**FTSJ1 Putative tRNA (cytidine(32)/guanosine(34)-2'-O)-methyltransferase in Chlorocebus sabaeus**

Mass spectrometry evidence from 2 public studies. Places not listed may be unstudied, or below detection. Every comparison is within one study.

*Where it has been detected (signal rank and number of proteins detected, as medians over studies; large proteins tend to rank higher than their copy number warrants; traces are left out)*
COS-7 cells | rank 3200 of 7900 (1 study)
Vero E6 cells | rank 3100 of 6100 (1 study)
Vero E6 cells (Chlorocebus sabaeus with Severe acute respiratory syndrome coronavirus 2) | rank 3400 of 6100 (1 study)